**Heat shock protein homolog SSE1 (MSI3) in Candida albicans**

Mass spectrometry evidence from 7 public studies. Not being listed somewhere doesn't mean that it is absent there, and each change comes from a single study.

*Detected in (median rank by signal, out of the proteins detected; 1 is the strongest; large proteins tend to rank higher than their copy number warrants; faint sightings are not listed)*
  cultured cells  rank 72 of 3400 (4 studies, 15 to 170)
  bone marrow-derived macrophages (Mus musculus with Candida albicans)  rank 320 of 9300 (1 study)

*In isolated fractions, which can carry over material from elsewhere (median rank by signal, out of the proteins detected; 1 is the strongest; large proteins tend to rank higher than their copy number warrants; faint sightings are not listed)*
  biofilm, extracellular vesicles  rank 39 of 400 (1 study)
  cultured cells, mitochondria  rank 210 of 2000 (1 study)